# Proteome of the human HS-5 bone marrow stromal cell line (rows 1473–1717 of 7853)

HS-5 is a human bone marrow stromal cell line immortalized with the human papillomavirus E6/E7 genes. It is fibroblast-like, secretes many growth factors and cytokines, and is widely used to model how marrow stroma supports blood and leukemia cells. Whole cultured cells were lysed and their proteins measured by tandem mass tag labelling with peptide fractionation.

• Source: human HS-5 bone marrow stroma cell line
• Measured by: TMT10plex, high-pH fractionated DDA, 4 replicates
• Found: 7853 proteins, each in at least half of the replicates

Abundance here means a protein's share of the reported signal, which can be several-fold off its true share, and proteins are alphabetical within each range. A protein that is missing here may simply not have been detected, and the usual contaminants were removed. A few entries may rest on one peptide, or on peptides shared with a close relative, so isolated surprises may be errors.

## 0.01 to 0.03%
• Acetoacetyl-CoA synthetase (AACS) [Q86V21]
• Acyl-coenzyme A thioesterase 9, mitochondrial (ACOT9) [Q9Y305]
• Long-chain-fatty-acid--CoA ligase 1 (ACSL1) [E7EPM6]
• Adenosine kinase (ADK) [P55263]
• Activity-dependent neuroprotector homeobox protein (ADNP) [Q9H2P0]
• Proteasomal ubiquitin receptor ADRM1 (ADRM1) [Q16186]
• ATPase family gene 2 protein homolog A (AFG2A) [Q8NB90]
• Activator of 90 kDa heat shock protein ATPase homolog 1 (AHSA1) [O95433]
• Aldehyde dehydrogenase, mitochondrial (ALDH2) [P05091]
• Delta-1-pyrroline-5-carboxylate dehydrogenase, mitochondrial (ALDH4A1) [P30038]
• Alpha-aminoadipic semialdehyde dehydrogenase (ALDH7A1) [P49419]
• THO complex subunit 4 (ALYREF) [E9PB61]
• Ankyrin repeat and KH domain-containing protein 1 (ANKHD1) [E9PDP5]
• Anoctamin-10 (ANO10) [Q9NW15]
• AP-2 complex subunit alpha-2 (AP2A2) [O94973]
• AP-2 complex subunit beta (AP2B1) [P63010]
• DCC-interacting protein 13-beta (APPL2) [Q8NEU8]
• Adenine phosphoribosyltransferase (APRT) [P07741]
• ADP-ribosylation factor GTPase-activating protein 2 (ARFGAP2) [G5E9L0]
• AT-rich interactive domain-containing protein 1A (ARID1A) [O14497]
• Acid ceramidase (ASAH1) [E7EMM4]
• Arf-GAP with SH3 domain, ANK repeat and PH domain-containing protein 1 (ASAP1) [A0A0A0MRE5]
• Argininosuccinate lyase (ASL) [P04424]
• Ubiquitin-like modifier-activating enzyme ATG7 (ATG7) [O95352]
• V-type proton ATPase subunit D (ATP6V1D) [Q9Y5K8]
• V-type proton ATPase subunit H (ATP6V1H) [Q9UI12]
• Lipid droplet-regulating VLDL assembly factor AUP1 (AUP1) [Q9Y679]
• Bromodomain adjacent to zinc finger domain protein 1A (BAZ1A) [Q9NRL2]
• Adenylyl cyclase-associated protein 2 (CAP2) [P40123]
• F-actin-capping protein subunit alpha-1 (CAPZA1) [P52907]
• Chromobox protein homolog 3 (CBX3) [Q13185]
• Coiled-coil and C2 domain-containing protein 1A (CC2D1A) [Q6P1N0]
• Coiled-coil and C2 domain-containing protein 1B (CC2D1B) [Q5T0F9]
• CD59 glycoprotein (CD59) [E9PNW4]
• Cell division cycle protein 27 homolog (CDC27) [P30260]
• Protein CDV3 homolog (CDV3) [D6R9V8]
• Ceramide transfer protein (CERT1) [Q9Y5P4]
• Chromodomain-helicase-DNA-binding protein 1 (CHD1) [O14646]
• Charged multivesicular body protein 5 (CHMP5) [Q9NZZ3]
• Anamorsin (CIAPIN1) [Q6FI81]
• Clathrin light chain B (CLTB) [P09497]
• Coatomer subunit epsilon (COPE) [O14579]
• COP9 signalosome complex subunit 3 (COPS3) [Q9UNS2]
• Cytochrome c oxidase subunit 6C (COX6C) [P09669]
• Cleavage and polyadenylation specificity factor subunit 1 (CPSF1) [Q10570]
• Carnitine O-palmitoyltransferase 1, liver isoform (CPT1A) [P50416]
• Carnitine O-acetyltransferase (CRAT) [P43155]
• Crooked neck-like protein 1 (CRNKL1) [Q9BZJ0]
• Lambda-crystallin homolog (CRYL1) [Q9Y2S2]
• Tyrosine-protein kinase CSK (CSK) [P41240]
• Cleavage stimulation factor subunit 1 (CSTF1) [Q05048]
• Cleavage stimulation factor subunit 3 (CSTF3) [Q12996]
• Cathepsin Z (CTSZ) [Q9UBR2]
• Homeobox protein cut-like 1 (CUX1) [P39880]
• ATP-dependent RNA helicase DDX3X (DDX3X) [A0A0D9SF53]
• Probable ATP-dependent RNA helicase DDX47 (DDX47) [Q9H0S4]
• ATP-dependent RNA helicase DDX50 (DDX50) [Q9BQ39]
• ATP-dependent RNA helicase DDX54 (DDX54) [Q8TDD1]
• Non-syndromic hearing impairment protein 5 (DFNA5) [H7C147]
• Disks large homolog 1 (DLG1) [A0A0C4DFT3]
• DnaJ homolog subfamily C member 2 (DNAJC2) [Q99543]
• Developmentally-regulated GTP-binding protein 1 (DRG1) [Q9Y295]
• E3 ubiquitin-protein ligase DTX3L (DTX3L) [Q8TDB6]
• Cytoplasmic dynein 1 light intermediate chain 1 (DYNC1LI1) [Q9Y6G9]
• Cytoplasmic dynein 2 heavy chain 1 (DYNC2H1) [Q8NCM8]
• Endothelial differentiation-related factor 1 (EDF1) [O60869]
• EH domain-containing protein 4 (EHD4) [Q9H223]
• Translation initiation factor eIF2B subunit alpha (EIF2B1) [Q14232]
• Translation initiation factor eIF2B subunit gamma (EIF2B3) [Q9NR50]
• Eukaryotic translation initiation factor 3 subunit M (EIF3M) [Q7L2H7]
• Eukaryotic initiation factor 4A-II (EIF4A2) [Q14240]
• Eukaryotic initiation factor 4A-III (EIF4A3) [P38919]
• Echinoderm microtubule-associated protein-like 1 (EML1) [F8W717]
• Epoxide hydrolase 1 (EPHX1) [P07099]
• Epidermal growth factor receptor substrate 15 (EPS15) [P42566]
• Epidermal growth factor receptor kinase substrate 8 (EPS8) [Q12929]
• DNA excision repair protein ERCC-6-like (ERCC6L) [Q2NKX8]
• Extended synaptotagmin-2 (ESYT2) [A0FGR8]
• Exocyst complex component 7 (EXOC7) [A0A0A0MSB8]
• Exocyst complex component 8 (EXOC8) [Q8IYI6]
• Fumarylacetoacetase (FAH) [P16930]
• F-BAR domain only protein 2 (FCHO2) [Q0JRZ9]
• Formin-like protein 2 (FMNL2) [Q96PY5]
• Formin-like protein 3 (FMNL3) [Q8IVF7]
• Polypeptide N-acetylgalactosaminyltransferase 1 (GALNT1) [Q10472]
• Guanylate-binding protein 2 (GBP2) [P32456]
• Glutaredoxin-3 (GLRX3) [O76003]
• Glucosamine-6-phosphate deaminase 1 (GNPDA1) [P46926]
• N-acetylglucosamine-6-sulfatase (GNS) [P15586]
• Aspartate aminotransferase, cytoplasmic (GOT1) [P17174]
• Growth factor receptor-bound protein 2 (GRB2) [P62993]
• Histone acetyltransferase type B catalytic subunit (HAT1) [O14929]
• Heme-binding protein 1 (HEBP1) [Q9NRV9]
• Adenosine 5'-monophosphoramidase HINT1 (HINT1) [P49773]
• 3-hydroxyacyl-CoA dehydrogenase type-2 (HSD17B10) [Q99714]
• 17S U2 SnRNP complex component HTATSF1 (HTATSF1) [O43719]
• Huntingtin (HTT) [P42858]
• Insulin-like growth factor 2 mRNA-binding protein 2 (IGF2BP2) [F8W930]
• Inhibitor of nuclear factor kappa-B kinase subunit beta (IKBKB) [O14920]
• Integrin-linked kinase-associated serine/threonine phosphatase 2C (ILKAP) [Q9H0C8]
• Inositol monophosphatase 1 (IMPA1) [P29218]
• Sickle tail protein homolog (KIAA1217) [Q5T5P2]
• Kinesin-like protein KIF15 (KIF15) [Q9NS87]
• Kinesin-like protein KIF1B (KIF1B) [O60333]
• Importin subunit alpha-1 (KPNA2) [P52292]
• Kynureninase (KYNU) [Q16719]
• Lysosome-associated membrane glycoprotein 1 (LAMP1) [P11279]
• Lysosomal alpha-mannosidase (MAN2B1) [O00754]
• Dual specificity mitogen-activated protein kinase kinase 2 (MAP2K2) [P36507]
• Mitochondrial antiviral-signaling protein (MAVS) [Q7Z434]
• Muscleblind-like protein 1 (MBNL1) [A0A0A0MQX8]
• [F-actin]-monooxygenase MICAL1 (MICAL1) [Q8TDZ2]
• Calcium uptake protein 1, mitochondrial (MICU1) [Q9BPX6]
• E3 ubiquitin-protein ligase Midline-1 (MID1) [O15344]
• Methylmalonyl-CoA mutase, mitochondrial (MMUT) [P22033]
• Large ribosomal subunit protein uL1m (MRPL1) [Q9BYD6]
• Cytochrome c oxidase subunit 2 (MT-CO2) [P00403]
• Mitochondrial carrier homolog 1 (MTCH1) [Q9NZJ7]
• Microtubule cross-linking factor 2 (MTCL2) [O94964]
• NAD kinase 2, mitochondrial (NADK2) [Q4G0N4]
• N-acetyl-D-glucosamine kinase (NAGK) [Q9UJ70]
• Alpha-soluble NSF attachment protein (NAPA) [P54920]
• Nuclear cap-binding protein subunit 1 (NCBP1) [Q09161]
• NADH dehydrogenase [ubiquinone] 1 alpha subcomplex subunit 6 (NDUFA6) [A0A0C4DGS0]
• NADH dehydrogenase [ubiquinone] iron-sulfur protein 3, mitochondrial (NDUFS3) [O75489]
• Nuclear factor NF-kappa-B p105 subunit (NFKB1) [P19838]
• Omega-amidase NIT2 (NIT2) [Q9NQR4]
• NF-kappa-B-repressing factor (NKRF) [O15226]
• N-myc-interactor (NMI) [Q13287]
• NudC domain-containing protein 1 (NUDCD1) [Q96RS6]
• Protein numb homolog (NUMB) [P49757]
• UDP-N-acetylglucosamine--peptide N-acetylglucosaminyltransferase 110 kDa subunit (OGT) [O15294]
• Prolyl 3-hydroxylase 3 (P3H3) [Q8IVL6]
• Protein PALS2 (PALS2) [Q9NZW5]
• Peptidyl-glycine alpha-amidating monooxygenase (PAM) [P19021]
• Bifunctional 3'-phosphoadenosine 5'-phosphosulfate synthase 1 (PAPSS1) [O43252]
• Poly(A)-specific ribonuclease PARN (PARN) [O95453]
• Choline-phosphate cytidylyltransferase A (PCYT1A) [C9JEJ2]
• Pyruvate dehydrogenase E1 component subunit beta, mitochondrial (PDHB) [P11177]
• Pyruvate dehydrogenase phosphatase regulatory subunit, mitochondrial (PDPR) [Q8NCN5]
• Pyridoxal-dependent decarboxylase domain-containing protein 1 (PDXDC1) [Q6P996]
• Membrane-associated progesterone receptor component 2 (PGRMC2) [O15173]
• D-3-phosphoglycerate dehydrogenase (PHGDH) [O43175]
• Piezo-type mechanosensitive ion channel component 1 (PIEZO1) [Q92508]
• Phosphoinositide 3-kinase regulatory subunit 4 (PIK3R4) [Q99570]
• Pleiotropic regulator 1 (PLRG1) [O43660]
• Patatin-like phospholipase domain-containing protein 6 (PNPLA6) [Q8IY17]
• Inorganic pyrophosphatase (PPA1) [Q15181]
• Protein phosphatase methylesterase 1 (PPME1) [Q9Y570]
• Prolyl endopeptidase-like (PREPL) [Q4J6C6]
• cAMP-dependent protein kinase catalytic subunit alpha (PRKACA) [P17612]
• cAMP-dependent protein kinase type II-alpha regulatory subunit (PRKAR2A) [P13861]
• Protein kinase C delta type (PRKCD) [Q05655]
• U4/U6 small nuclear ribonucleoprotein Prp31 (PRPF31) [Q8WWY3]
• Proteasome subunit beta type-5 (PSMB5) [P28074]
• 26S proteasome non-ATPase regulatory subunit 5 (PSMD5) [Q16401]
• PSME3-interacting protein (PSME3IP1) [Q9GZU8]
• Paraspeckle component 1 (PSPC1) [Q8WXF1]
• Prostaglandin E synthase 2 (PTGES2) [Q9H7Z7]
• Serine/threonine-protein phosphatase 2A activator (PTPA) [Q15257]
• Pseudouridylate synthase 7 homolog (PUS7) [Q96PZ0]
• Periodic tryptophan protein 1 homolog (PWP1) [Q13610]
• Dihydropteridine reductase (QDPR) [P09417]
• Ras-related protein Rab-13 (RAB13) [P51153]
• Ras-related protein Rab-34 (RAB34) [Q9BZG1]
• Ras-related protein Rab-35 (RAB35) [Q15286]
• RB1-inducible coiled-coil protein 1 (RB1CC1) [Q8TDY2]
• Histone-binding protein RBBP7 (RBBP7) [Q16576]
• RNA-binding protein 12B (RBM12B) [Q8IXT5]
• Regulator of chromosome condensation (RCC1) [P18754]
• Replication factor C subunit 1 (RFC1) [P35251]
• Ribosome production factor 2 homolog (RPF2) [Q9H7B2]
• Large ribosomal subunit protein uL14 (RPL23) [P62829]
• Small ribosomal subunit protein uS8 (RPS15A) [P62244]
• Ubiquitin-ribosomal protein eS31 fusion protein (RPS27A) [P62979]
• Ras-related GTP-binding protein C (RRAGC) [Q9HB90]
• Ras-related protein R-Ras (RRAS) [P10301]
• RNA polymerase-associated protein RTF1 homolog (RTF1) [Q92541]
• Protein S100-A11 (S100A11) [P31949]
• Sacsin (SACS) [Q9NZJ4]
• Sterile alpha motif domain-containing protein 9 (SAMD9) [Q5K651]
• Protein SCAF11 (SCAF11) [F8VXG7]
• Secretory carrier-associated membrane protein 1 (SCAMP1) [O15126]
• Succinate dehydrogenase [ubiquinone] iron-sulfur subunit, mitochondrial (SDHB) [P21912]
• Serpin B8 (SERPINB8) [P50452]
• SHC SH2 domain-binding protein 1 (SHCBP1) [Q8NEM2]
• Neutral amino acid transporter B(0) (SLC1A5) [Q15758]
• Mitochondrial glutamate carrier 1 (SLC25A22) [Q9H936]
• Stromal membrane-associated protein 1 (SMAP1) [Q8IYB5]
• Smoothelin (SMTN) [A0A087WVP4]
• WD40 repeat-containing protein SMU1 (SMU1) [Q2TAY7]
• U2 small nuclear ribonucleoprotein B'' (SNRPB2) [P08579]
• Sorting nexin (SNX9) [A0A087WYU1]
• Sterol O-acyltransferase 1 (SOAT1) [P35610]
• Sorbitol dehydrogenase (SORD) [Q00796]
• SLIT-ROBO Rho GTPase-activating protein 1 (SRGAP1) [Q7Z6B7]
• Signal recognition particle 14 kDa protein (SRP14) [P37108]
• Serine/arginine repetitive matrix protein 1 (SRRM1) [A9Z1X7]
• Single-stranded DNA-binding protein, mitochondrial (SSBP1) [Q04837]
• Signal transducing adapter molecule 1 (STAM) [Q92783]
• Signal transducer and activator of transcription 2 (STAT2) [P52630]
• Metalloreductase STEAP3 (STEAP3) [Q658P3]
• E3 ubiquitin-protein ligase CHIP (STUB1) [Q9UNE7]
• Succinate--CoA ligase [ADP/GDP-forming] subunit alpha, mitochondrial (SUCLG1) [P53597]
• SUN domain-containing protein 1 (SUN1) [O94901]
• Synaptojanin-2 (SYNJ2) [O15056]
• Transforming acidic coiled-coil-containing protein 1 (TACC1) [O75410]
• Protein TASOR (TASOR) [Q9UK61]
• Putative deoxyribonuclease TATDN1 (TATDN1) [E5RG17]
• TBC1 domain family member 23 (TBC1D23) [Q9NUY8]
• Tubulin-folding cofactor B (TBCB) [Q99426]
• Tuftelin-interacting protein 11 (TFIP11) [Q9UBB9]
• Trans-Golgi network integral membrane protein 2 (TGOLN2) [O43493]
• Talin-2 (TLN2) [Q9Y4G6]
• Transmembrane emp24 domain-containing protein 7 (TMED7) [Q9Y3B3]
• Transmembrane emp24 domain-containing protein 9 (TMED9) [Q9BVK6]
• Thymosin beta-4 (TMSB4X) [P62328]
• Tripeptidyl-peptidase 1 (TPP1) [O14773]
• Trafficking protein particle complex subunit 8 (TRAPPC8) [J3QQJ5]
• tRNA (guanine(37)-N(1))-methyltransferase (TRMT5) [Q32P41]
• Elongation factor Ts, mitochondrial (TSFM) [P43897]
• Tetratricopeptide repeat protein 27 (TTC27) [Q6P3X3]
• Ubiquitin-like modifier-activating enzyme 5 (UBA5) [Q9GZZ9]
• NEDD8-conjugating enzyme Ubc12 (UBE2M) [P61081]
• Ubiquitin-conjugating enzyme E2 Z (UBE2Z) [Q9H832]
• Ubiquitin-protein ligase E3C (UBE3C) [Q15386]
• Regulator of nonsense transcripts 2 (UPF2) [Q9HAU5]
• Cytochrome b-c1 complex subunit 1, mitochondrial (UQCRC1) [P31930]
• U4/U6.U5 tri-snRNP-associated protein 2 (USP39) [B9A018]
• Ubiquitin carboxyl-terminal hydrolase 8 (USP8) [P40818]
• U3 small nucleolar RNA-associated protein 15 homolog (UTP15) [Q8TED0]
• Ventricular zone-expressed PH domain-containing protein homolog 1 (VEPH1) [Q14D04]
• Protein virilizer homolog (VIRMA) [Q69YN4]
• Vacuolar protein sorting-associated protein 18 homolog (VPS18) [Q9P253]
• Vacuolar protein sorting-associated protein 33A (VPS33A) [Q96AX1]
• Vacuolar protein sorting-associated protein 33B (VPS33B) [Q9H267]
• Vacuolar protein sorting-associated protein 4A (VPS4A) [Q9UN37]
• WD repeat-containing protein 26 (WDR26) [Q9H7D7]
• WD repeat-containing protein 3 (WDR3) [Q9UNX4]
• DNA repair protein XRCC4 (XRCC4) [Q13426]
• 3'-5' RNA helicase YTHDC2 (YTHDC2) [Q9H6S0]
• 14-3-3 protein beta/alpha (YWHAB) [P31946]
• Zinc finger CCCH domain-containing protein 13 (ZC3H13) [Q5T200]
• Zinc finger protein ZPR1 (ZPR1) [O75312]
• Zinc finger Ran-binding domain-containing protein 2 (ZRANB2) [A0A0C4DGV5]